**Bacillus subtilis minD (Septum site-determining protein MinD)**

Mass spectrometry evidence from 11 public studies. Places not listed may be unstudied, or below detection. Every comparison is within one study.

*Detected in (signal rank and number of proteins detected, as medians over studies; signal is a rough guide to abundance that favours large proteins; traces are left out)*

- pellicle biofilm: #440 of 2500 (1 study)
- cultured cells: #440 of 1700 (7 studies, 210 to 560)
- spores: #460 of 1500 (2 studies, 350 to 560)
- spores and germinating cells: #810 of 1500 (1 study)

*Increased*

- 60 min at 54 °C vs before heat shock, wild type — Bacillus subtilis cultures grown in LB medium at 37 °C — 1.5× (n=3)
- 30 min at 54 °C vs before heat shock, ymcA deletion — Bacillus subtilis cultures grown in LB medium at 37 °C — 1.8× (n=3)
- 60 min at 54 °C vs before heat shock, ymcA deletion — Bacillus subtilis cultures grown in LB medium at 37 °C — 1.9× (n=3)
- 20 h vs 8 h of biofilm growth — pellicle biofilm of Bacillus subtilis NCIB 3610 — 1.5× (n=3)